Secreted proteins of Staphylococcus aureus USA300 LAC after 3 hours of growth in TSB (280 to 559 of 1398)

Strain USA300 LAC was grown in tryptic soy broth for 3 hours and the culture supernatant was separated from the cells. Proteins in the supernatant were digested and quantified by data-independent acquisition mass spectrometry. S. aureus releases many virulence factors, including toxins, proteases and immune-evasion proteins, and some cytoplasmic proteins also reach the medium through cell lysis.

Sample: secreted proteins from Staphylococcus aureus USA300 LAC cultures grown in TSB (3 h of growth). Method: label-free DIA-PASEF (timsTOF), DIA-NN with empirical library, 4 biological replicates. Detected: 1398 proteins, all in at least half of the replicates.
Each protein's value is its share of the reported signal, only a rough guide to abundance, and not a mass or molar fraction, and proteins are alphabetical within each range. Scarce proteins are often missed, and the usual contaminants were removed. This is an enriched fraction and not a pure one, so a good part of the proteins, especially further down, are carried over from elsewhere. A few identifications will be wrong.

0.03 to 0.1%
ahpF (Alkyl hydroperoxide reductase subunit F) [A0A0H2XHQ4]
asnS (Asparagine--tRNA ligase) [Q2FGY6]
clpC (ATP-dependent Clp protease ATP-binding subunit ClpC) [Q2FJB5]
essD (Type VII secretion system protein EssD) [A0A0H2XIV9]
fabD (Malonyl CoA-acyl carrier protein transacylase) [A0A0H2XJ76]
fnbB (Fibronectin-binding protein B) [A0A0H2XKG3]
isdC (Iron-regulated surface determinant protein C) [Q2FHV0]
opp-1A (Oligopeptide permease, peptide-binding protein) [A0A0H2XH66]
ptsH (Phosphocarrier protein HPr) [A0A0H2XHT7]
pyrH (Uridylate kinase) [Q2FHI0]
SAUSA300_0173 (DUF4242 domain-containing protein) [A0A0H2XJL5]
SAUSA300_0401 (Exotoxin) [A0A0H2XIH5]
SAUSA300_0453 (Nucleoid-associated protein SAUSA300_0453) [Q2FJG3]
SAUSA300_0655 (Probable transcriptional regulatory protein SAUSA300_0655) [Q2FIX0]
SAUSA300_1648 (Putative NADP-dependent malic enzyme) [A0A0H2XH21]
SAUSA300_1652 (UspA domain-containing protein) [A0A0H2XFW2]
SAUSA300_1934 (Phi77 ORF020-like protein, phage major tail protein) [A0A0H2XDH5]
sepF (Cell division protein SepF) [Q2FHP8]
spoVG (Putative septation protein SpoVG) [Q2FJE4]
thrS (Threonine--tRNA ligase) [Q2FG54]
trmFO (Methylenetetrahydrofolate--tRNA-(uracil-5-)-methyltransferase TrmFO) [Q2FHI7]
valS (Valine--tRNA ligase) [Q2FG72]

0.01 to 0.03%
accA (Acetyl-coenzyme A carboxylase carboxyl transferase subunit alpha) [Q2FG38]
accB (Biotin carboxyl carrier protein of acetyl-CoA carboxylase) [A0A0H2XGF5]
accC (Biotin carboxylase) [A0A0H2XG70]
acnA (Aconitate hydratase) [A0A0H2XKH5]
adh (Alcohol dehydrogenase) [Q2FJ31]
adk (Adenylate kinase) [A0A0H2XH09]
alaS (Alanine--tRNA ligase) [Q2FGA8]
ampA (Probable cytosol aminopeptidase) [A0A0H2XDZ4]
aspS (Aspartate--tRNA ligase) [Q2FG97]
atpG (ATP synthase gamma chain) [A0A0H2XEM3]
atpH (ATP synthase subunit delta) [Q2FF21]
azoR (FMN-dependent NADH:quinone oxidoreductase) [Q2FK58]
carB (Carbamoyl phosphate synthase large chain) [Q2FHN5]
cdr (Coenzyme A disulfide reductase) [Q2FIA5]
chdC (Coproheme decarboxylase) [Q2FJ56]
clpB (Chaperone protein ClpB) [A0A0H2XFR7]
cmk ((d)CMP kinase) [A0A0H2XGA5]
ctpA (Probable CtpA-like serine protease) [A0A0H2XGW3]
cvfB (Conserved virulence factor B) [Q2FH47]
cysS (Cysteine--tRNA ligase) [Q2FJB0]
dat (D-alanine aminotransferase) [A0A0H2XHU6]
ddh (D-lactate dehydrogenase) [A0A0H2XH62]
ddl (D-alanine--D-alanine ligase) [Q2FF43]
def (Peptide deformylase) [A0A0H2XIK0]
deoB (Phosphopentomutase) [Q2FKC0]
deoC (Deoxyribose-phosphate aldolase) [A0A0H2XFP3]
dltD (Protein DltD) [A0A0H2XH34]
dnaJ (Chaperone protein DnaJ) [Q2FGE4]
epiP (Leader peptide-processing serine protease) [A0A0H2XIS6]
esxB (Type VII secretion system extracellular protein B) [A0A0H2XIE9]
esxC (Type VII secretion system extracellular protein C) [A0A0H2XIK2]
esxD (Type VII secretion system extracellular protein D) [A0A0H2XDF9]
ezrA (Septation ring formation regulator EzrA) [Q2FG20]
fabH (Beta-ketoacyl-[acyl-carrier-protein] synthase III) [Q2FI93]
fabZ (3-hydroxyacyl-[acyl-carrier-protein] dehydratase FabZ) [Q2FF28]
femB (Methicillin resistance protein FemB) [A0A0H2XHG6]
ffh (Signal recognition particle protein) [A0A0H2XH01]
fmt (Teichoic acid D-alanine hydrolase) [A0A0H2XFP5]
folE2 (GTP cyclohydrolase FolE2) [Q2FJ74]
fruA (Fructose specific permease) [A0A0H2XDY2]
gatA (Glutamyl-tRNA(Gln) amidotransferase subunit A) [Q2FFJ5]
gcvPB (Probable glycine dehydrogenase (decarboxylating) subunit 2) [Q2FGI7]
glk (Glucokinase) [A0A0H2XFM4]
glmM (Phosphoglucosamine mutase) [Q2FEX1]
glpD (Aerobic glycerol-3-phosphate dehydrogenase) [Q2FHD8]
glpK (Glycerol kinase) [Q2FHD9]
gpmA (2,3-bisphosphoglycerate-dependent phosphoglycerate mutase) [Q2FE81]
greA (Transcription elongation factor GreA) [Q2FGB6]
gudB (Glutamate dehydrogenase) [A0A0H2XHC2]
gyrA (DNA gyrase subunit A) [Q2FKQ0]
hemL1 (Glutamate-1-semialdehyde 2,1-aminomutase 1) [Q2FG69]
hisS (Histidine--tRNA ligase) [Q2FG96]
hlgA (Gamma-hemolysin component A) [A0A0H2XIG9]
hpf (Ribosome hibernation promotion factor) [Q2FIN9]
hpt (Hypoxanthine phosphoribosyltransferase) [A0A0H2XGC3]
hslO (33 kDa chaperonin) [Q2FJC9]
hslU (ATP-dependent protease ATPase subunit HslU) [Q2FHI4]
icd (Isocitrate dehydrogenase [NADP]) [A0A0H2XHS2]
infA (Translation initiation factor IF-1) [Q2FER1]
infB (Translation initiation factor IF-2) [Q2FHG9]
infC (Translation initiation factor IF-3) [Q2FG56]
isdB (Iron-regulated surface determinant protein B) [Q2FHV2]
katA (Catalase) [Q2FH99]
leuS (Leucine--tRNA ligase) [Q2FFY0]
lipA (Lipoyl synthase) [Q2FIE9]
lpl3 (Uncharacterized lipoprotein SAUSA300_0415) [Q2FJK0]
lytH (Probable cell wall amidase LytH) [Q2FG95]
metB (Cystathionine gamma-synthase) [A0A0H2XFF8]
metK (S-adenosylmethionine synthase) [Q2FFV6]
mnmA (tRNA-specific 2-thiouridylase MnmA) [Q2FGA5]
moaB (Molybdenum cofactor biosynthesis protein B) [A0A0H2XIY9]
modA (Molybdenum ABC transporter, molybdenum-binding protein ModA) [A0A0H2XGY9]
msrR (Regulatory protein MsrR) [A0A0H2XFY1]
mtnN (5'-methylthioadenosine/S-adenosylhomocysteine nucleosidase) [Q2FGC5]
murA (UDP-N-acetylglucosamine 1-carboxyvinyltransferase) [A0A0H2XGP3]
murD (UDP-N-acetylmuramoylalanine--D-glutamate ligase) [Q2FHQ4]
nagD (Acid sugar phosphatase) [Q2FIE5]
nfo (Probable endonuclease 4) [Q2FGG6]
nusA (Transcription termination/antitermination protein NusA) [A0A0H2XEX6]
nusG (Transcription termination/antitermination protein NusG) [A0A0H2XEI4]
obg (GTPase Obg) [Q2FG83]
oppA (Oligopeptide ABC transporter, substrate-binding protein) [A0A0H2XIJ5]
panB (3-methyl-2-oxobutanoate hydroxymethyltransferase) [Q2FDR0]
pbpA (Penicillin-binding protein 1) [A0A0H2XJZ5]
pepS (Aminopeptidase PepS) [A0A0H2XI24]
pheS (Phenylalanine--tRNA ligase alpha subunit) [Q2FHU3]
pheT (Phenylalanine--tRNA ligase beta subunit) [Q2FHU2]
pknB (Serine/threonine-protein kinase PrkC) [A0A0H2XGG5]
plsX (Phosphate acyltransferase) [Q2FHK9]
pnp (Polyribonucleotide nucleotidyltransferase) [Q2FHG4]
proS (Proline--tRNA ligase) [Q2FHH5]
prs (Ribose-phosphate pyrophosphokinase) [A0A0H2XHB4]
ptsG (PTS system glucose-specific EIICBA component) [Q2FK73]
purA (Adenylosuccinate synthetase) [A0A0H2XG07]
purB (Adenylosuccinate lyase) [Q2FFI7]
purC (Phosphoribosylaminoimidazole-succinocarboxamide synthase) [Q2FI12]
purD (Phosphoribosylamine--glycine ligase) [A0A0H2XFS4]
purH (Bifunctional purine biosynthesis protein PurH) [Q2FI05]
purK (N5-carboxyaminoimidazole ribonucleotide synthase) [A0A0H2XEX9]
purL (Phosphoribosylformylglycinamidine synthase subunit PurL) [Q2FI09]
purM (Phosphoribosylformylglycinamidine cyclo-ligase) [Q2FI07]
purQ (Phosphoribosylformylglycinamidine synthase subunit PurQ) [Q2FI10]
purS (Phosphoribosylformylglycinamidine synthase subunit PurS) [A0A0H2XGZ9]
pyc (Pyruvate carboxylase) [A0A0H2XGF8]
pyrE (Orotate phosphoribosyltransferase) [A0A0H2XH75]
pyrR (Bifunctional protein PyrR) [Q2FHP0]
qoxA (Probable quinol oxidase subunit 2) [Q2FI17]
qoxB (Probable quinol oxidase subunit 1) [Q2FI18]
rbfA (Ribosome-binding factor A) [Q2FHG8]
recR (Recombination protein RecR) [Q2FJG2]
rplC (Large ribosomal subunit protein uL3) [Q2FEN9]
rpmB (Large ribosomal subunit protein bL28) [Q2FHL4]
rpmF (Large ribosomal subunit protein bL32) [Q2FHV3]
rpoD (RNA polymerase sigma factor SigA) [A0A0H2XKA5]
rpoE (Probable DNA-directed RNA polymerase subunit delta) [Q2FF00]
rpoZ (DNA-directed RNA polymerase subunit omega) [Q2FHM8]
rpsG (Small ribosomal subunit protein uS7) [Q2FJ94]
rpsK (Small ribosomal subunit protein uS11) [Q2FER4]
rpsL (Small ribosomal subunit protein uS12) [Q2FJ95]
rpsU (Small ribosomal subunit protein bS21) [Q2FGE8]
rqcP (RQC P-site tRNA stabilizing factor) [A0A0H2XIW6]
rsbW (Serine-protein kinase RsbW) [Q2FF59]
saeR (Response regulator SaeR) [Q2FIT4]
SAUSA300_0042 (Schlafen AlbA-2 domain-containing protein) [A0A0H2XH92]
SAUSA300_0067 (Universal stress protein family) [A0A0H2XKH6]
SAUSA300_0070 (Putative lysophospholipase) [A0A0H2XHZ1]
SAUSA300_0079 (Putative lipoprotein) [A0A0H2XFS1]
SAUSA300_0101 (Uncharacterized lipoprotein SAUSA300_0101) [Q2FKG0]
SAUSA300_0251 (Putative teichoic acid biosynthesis protein) [A0A0H2XIC9]
SAUSA300_0344 (Efem/EfeO family lipoprotein) [Q2FJS0]
SAUSA300_0355 (Probable acetyl-CoA acyltransferase) [Q2FJQ9]
SAUSA300_0377 (Putative lipoprotein) [A0A0H2XHE2]
SAUSA300_0383 (DNA-binding protein) [A0A0H2XIC4]
SAUSA300_0385 (General stress protein 17M-like domain-containing protein) [A0A0H2XJ55]
SAUSA300_0400 (Exotoxin) [A0A0H2XF02]
SAUSA300_0402 (Exotoxin) [A0A0H2XES7]
SAUSA300_0403 (Exotoxin) [A0A0H2XII7]
SAUSA300_0404 (Exotoxin) [A0A0H2XKK3]
SAUSA300_0420 (Cytosolic protein) [A0A0H2XKB6]
SAUSA300_0460 (Protein from nitrogen regulatory protein P-II (GLNB) family) [A0A0H2XH20]
SAUSA300_0535 (Putative pyridoxal phosphate-dependent acyltransferase) [A0A0H2XJW8]
SAUSA300_0544 (Hydrolase, haloacid dehalogenase-like family) [A0A0H2XEE1]
SAUSA300_0552 (Bacillithiol biosynthesis deacetylase BshB2) [A0A0H2XIE3]
SAUSA300_0598 (Putative iron compound ABC transporter, iron compound-binding protein) [A0A0H2XHC8]
SAUSA300_0666 (Cytokinin riboside 5'-monophosphate phosphoribohydrolase) [A0A0H2XHT4]
SAUSA300_0672 (HTH-type transcriptional regulator MgrA) [A0A0H2XDE4]
SAUSA300_0688 (Oxidoreductase, aldo/keto reductase family) [A0A0H2XG74]
SAUSA300_0789 (Putative thioredoxin) [A0A0H2XHS5]
SAUSA300_0790 (Putative arsenate reductase) [A0A0H2XJ60]
SAUSA300_0843 (Core domain-containing protein) [A0A0H2XH04]
SAUSA300_0906 (UPF0738 protein SAUSA300_0906) [Q2FI72]
SAUSA300_0982 (DUF697 domain-containing protein) [A0A0H2XEX3]
SAUSA300_1006 (UPF0637 protein SAUSA300_1006) [Q2FHX4]
SAUSA300_1061 (Putative exotoxin 3) [A0A0H2XFZ1]
SAUSA300_1086 (Putative cell-division initiation protein) [A0A0H2XER6]
SAUSA300_1106 (Putative lipoprotein) [A0A0H2XF17]
SAUSA300_1112 (protein-serine/threonine phosphatase) [A0A0H2XF73]
SAUSA300_1119 (Uncharacterized protein SAUSA300_1119) [Q2FHL2]
SAUSA300_1180 (Uncharacterized protein) [A0A0H2XH27]
SAUSA300_1197 (Glutathione peroxidase) [A0A0H2XEC3]
SAUSA300_1238 (UPF0291 protein SAUSA300_1238) [A0A0H2XG55]
SAUSA300_1261 (Putative glutamyl aminopeptidase) [A0A0H2XI69]
SAUSA300_1302 (Uncharacterized protein SAUSA300_1302) [Q2FH29]
SAUSA300_1303 (YozC) [A0A0H2XH03]
SAUSA300_1304 (Uncharacterized protein) [A0A0H2XH40]
SAUSA300_1323 (Scaffold protein Nfu/NifU N-terminal domain-containing protein) [A0A0H2XIM7]
SAUSA300_1436 (PhiSLT ORF144-like protein, putative lipoprotein) [A0A0H2XG92]
SAUSA300_1463 (Bacilliredoxin SAUSA300_1463) [Q2FGL9]
SAUSA300_1466 (2-oxoisovalerate dehydrogenase subunit alpha) [A0A0H2XK21]
SAUSA300_1491 (Proline dipeptidase) [A0A0H2XHB5]
SAUSA300_1509 (Peptidase, rhomboid family) [A0A0H2XHE1]
SAUSA300_1548 (ComE operon protein 2) [A0A0H2XFG3]
SAUSA300_1554 (Uncharacterized protein) [A0A0H2XI06]
SAUSA300_1572 (UPF0473 protein SAUSA300_1572) [Q2FGB1]
SAUSA300_1582 (UPF0337 protein SAUSA300_1582) [Q2FGA1]
SAUSA300_1583 (Rrf2 family transcriptional regulator) [A0A0H2XJ48]
SAUSA300_1606 (DUF4930 family protein) [A0A0H2XGA4]
SAUSA300_1624 (MutT/nudix family protein) [A0A0H2XGI9]
SAUSA300_1651 (CBS domain protein) [A0A0H2XHN7]
SAUSA300_1653 (UPF0173 metal-dependent hydrolase SAUSA300_1653) [Q2FG31]
SAUSA300_1654 (Uncharacterized peptidase SAUSA300_1654) [Q2FG30]
SAUSA300_1665 (Uncharacterized protein) [A0A0H2XIX0]
SAUSA300_1683 (Chorismate mutase/phospho-2-dehydro-3-deoxyheptonate aldolase) [A0A0H2XI85]
SAUSA300_1684 (Maebl) [A0A0H2XJG9]
SAUSA300_1697 (Putative dipeptidase SAUSA300_1697) [Q2FFY7]
SAUSA300_1698 (YtxH domain-containing protein) [A0A0H2XFG6]
SAUSA300_1703 (Rhodanese-like domain protein) [A0A0H2XHE7]
SAUSA300_1720 (Mannosyl-glycoprotein endo-beta-N-acetylglucosamidase-like domain-containing protein) [A0A0H2XIC0]
SAUSA300_1788 (YtxH domain-containing protein) [A0A0H2XJW7]
SAUSA300_1793 (Calcineurin-like phosphoesterase domain-containing protein) [A0A0H2XFI3]
SAUSA300_1797 (Uncharacterized protein) [A0A0H2XKH0]
SAUSA300_1804 (Glucosamine-6-phosphate isomerase) [A0A0H2XH52]
SAUSA300_1808 (Amino acid ABC transporter, permease/substrate-binding protein) [A0A0H2XH31]
SAUSA300_1844 (thioredoxin-dependent peroxiredoxin) [A0A0H2XHS7]
SAUSA300_1852 (Putative ABC transporter, ATP-binding protein) [A0A0H2XKK1]
SAUSA300_1856 (DJ-1/PfpI domain-containing protein) [A0A0H2XHR8]
SAUSA300_1863 (YtxH domain-containing protein) [A0A0H2XI52]
SAUSA300_1884 (CamS sex pheromone cAM373) [A0A0H2XG95]
SAUSA300_1902 (Uncharacterized protein SAUSA300_1902) [Q2FFH4]
SAUSA300_1926 (Phi77 ORF044-like protein) [A0A0H2XFY0]
SAUSA300_1944 (Phi77 ORF026-like protein, putative phage transcriptional activator) [A0A0H2XH49]
SAUSA300_1950 (Conserved hypothetical phage protein) [A0A0H2XIJ7]
SAUSA300_1961 (PhiPVL ORF41-like protein) [A0A0H2XI78]
SAUSA300_1964 (Conserved hypothetical phage protein) [A0A0H2XJ00]
SAUSA300_1968 (Putative phage transcriptional regulator) [A0A0H2XIZ5]
SAUSA300_2076 (Putative aldehyde dehydrogenase) [Q2FF06]
SAUSA300_2097 (NAD(P)-binding domain-containing protein) [A0A0H2XJE5]
SAUSA300_2101 (SAP domain protein) [A0A0H2XJ77]
SAUSA300_2102 (Haloacid dehalogenase-like hydrolase) [A0A0H2XHN2]
SAUSA300_2112 (YbbR-like domain-containing protein) [A0A0H2XE09]
SAUSA300_2125 (Iron-sulfur cluster carrier protein) [A0A0H2XGU4]
SAUSA300_2132 (UPF0457 protein SAUSA300_2132) [Q2FEV9]
SAUSA300_2144 (Alkaline shock response membrane anchor protein AmaP) [A0A0H2XI39]
SAUSA300_2148 (Alpha/beta hydrolase) [A0A0H2XJ93]
SAUSA300_2213 (AcrB/AcrD/AcrF family protein) [A0A0H2XER4]
SAUSA300_2215 (Glyoxalase-like domain-containing protein) [A0A0H2XFQ9]
SAUSA300_2251 (6-phosphogluconate dehydrogenase, decarboxylating) [A0A0H2XGA1]
SAUSA300_2254 (Putative 2-hydroxyacid dehydrogenase SAUSA300_2254) [Q2FEI9]
SAUSA300_2256 (Putative N-acetylmuramoyl-L-alanine amidase) [A0A0H2XGC1]
SAUSA300_2258 (Putative formate dehydrogenase SAUSA300_2258) [Q2FEI5]
SAUSA300_2275 (Oxidoreductase, short chain dehydrogenase/reductase family) [A0A0H2XK08]
SAUSA300_2299 (Multidrug resistance protein A, drug resistance transporter) [A0A0H2XF16]
SAUSA300_2315 (Uncharacterized lipoprotein SAUSA300_2315) [Q2FEC8]
SAUSA300_2328 (DUF4889 domain-containing protein) [A0A0H2XJ64]
SAUSA300_2351 (Zn-binding lipoprotein adcA-like protein) [A0A0H2XDI1]
SAUSA300_2354 (Putative lipoprotein) [A0A0H2XFS3]
SAUSA300_2357 (ABC transporter, ATP-binding protein) [A0A0H2XDP9]
SAUSA300_2378 (Uncharacterized protein) [A0A0H2XIB2]
SAUSA300_2400 (Glutamyl-aminopeptidase) [A0A0H2XFP6]
SAUSA300_2447 (DUF2188 domain-containing protein) [A0A0H2XE56]
SAUSA300_2462 (Putative NAD(P)H nitroreductase SAUSA300_2462) [Q2FDY2]
SAUSA300_2503 (Secretory antigen SsaA) [A0A0H2XHF6]
SAUSA300_2505 (Acetyltransferase, GNAT family) [A0A0H2XFS5]
SAUSA300_2529 (PhnB-like domain-containing protein) [A0A0H2XH33]
SAUSA300_2542 (Putative long chain fatty acid-CoA ligase VraA) [A0A0H2XHR6]
SAUSA300_2620 (UPF0312 protein SAUSA300_2620) [Q2FDH4]
sdhA (succinate dehydrogenase) [A0A0H2XHU1]
secG (Protein-export membrane protein SecG) [A0A0H2XGK5]
serS (Serine--tRNA ligase) [Q2FKP7]
sodA (Superoxide dismutase [Mn/Fe] 1) [Q2FGH0]
splA (Serine protease SplA) [Q2FFS9]
splF (Serine protease SplF) [Q2FFT4]
spsB (Signal peptidase I) [A0A0H2XEA7]
sraP (Serine-rich adhesin for platelets) [Q2FDK5]
srtA (Sortase) [A0A0H2XJ22]
ssb (Single-stranded DNA-binding protein) [A0A0H2XGI6]
sucC (Succinate--CoA ligase [ADP-forming] subunit beta) [Q2FHJ3]
sucD (Succinate--CoA ligase [ADP-forming] subunit alpha) [A0A0H2XIE1]
tdk (Thymidine kinase) [Q2FF09]
thiD (pyridoxal kinase) [A0A0H2XGZ0]
thyA (Thymidylate synthase) [Q2FH11]
trpS (Tryptophan--tRNA ligase) [A0A0H2XGX6]
trxA (Thioredoxin) [Q2FHT6]
typA (Large ribosomal subunit assembly factor BipA) [A0A0H2XFL9]
tyrS (Tyrosine--tRNA ligase) [Q2FG09]
udk (Uridine kinase) [Q2FGB5]
xseB (Exodeoxyribonuclease 7 small subunit) [Q2FGL1]
ychF (Ribosome-binding ATPase YchF) [A0A0H2XG28]